Rattus norvegicus Shank2 (SH3 and multiple ankyrin repeat domains protein 2) [Q9QX74]

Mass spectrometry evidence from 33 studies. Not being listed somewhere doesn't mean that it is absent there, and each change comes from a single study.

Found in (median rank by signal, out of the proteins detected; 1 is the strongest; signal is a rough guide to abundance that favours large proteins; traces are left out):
- visual cortex [#220 of 1900 (1 study)]
- medial prefrontal cortex [#470 of 4500 (1 study)]
- lateral septum [#460 of 3800 (1 study)]
- cerebellum molecular layer [#700 of 5100 (1 study)]
- medial amygdala [#890 of 4500 (1 study)]
- neocortex [#800 of 3300 (1 study)]
- cerebral cortex [#950 of 3900 (1 study)]
- hippocampus [#1000 of 4400 (9 studies, middle half 910 to 1400)]
- cerebellar white matter [#1300 of 4900 (1 study)]
- brain [#1300 of 3400 (6 studies, 690 to 2400)]
- INS-1 cells [#1700 of 5000 (1 study)]
- frontal cortex [#1900 of 5800 (2 studies, 440 to 3300)]
- INS-1 832/13 cells [#1400 of 3200 (1 study)]
- nucleus accumbens [#2300 of 5900 (2 studies, 1600 to 3100)]
- INS-1E cells [#3800 of 10000 (1 study)]
- cortical neurons [#2900 of 4700 (1 study)]
- spinal cord [#4400 of 7100 (1 study)]

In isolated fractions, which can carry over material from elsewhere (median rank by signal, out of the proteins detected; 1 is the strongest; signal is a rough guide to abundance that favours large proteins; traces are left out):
- frontal cortex, synaptosomes [#310 of 6700 (1 study)]
- forebrain, postsynaptic density lattice [#86 of 360 (1 study)]
- prefrontal cortex, synaptosomes [#280 of 1800 (1 study)]
- cultured neurons, membranes [#480 of 2300 (1 study)]
- hippocampus, synaptoneurosomes [#720 of 3800 (1 study)]
- INS-1E cells, nucleus [#2000 of 9300 (1 study)]

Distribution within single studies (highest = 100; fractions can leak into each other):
- fractions of INS-1E cells: nucleus 100, cytoplasm 40, membranes 34, whole 31

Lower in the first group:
- right cerebral cortex of adult rats; MCAO with 7 days reperfusion vs sham: 1.6-fold (n=4)

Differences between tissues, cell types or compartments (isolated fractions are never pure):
- Rattus norvegicus; brain vs liver: quantified only in brain (n=3)
- Rattus norvegicus INS-1E cells; nucleus vs total lysate: 2.8-fold higher (n=3)
- Rattus norvegicus; liver vs brain: 3.4-fold lower (n=8, technical repeats)

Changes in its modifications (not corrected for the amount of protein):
- S96 phosphorylation (Q9QX74): kidney of Wistar rats; cyclosporine A (3 days) vs saline vehicle: 1.4-fold higher (n=4)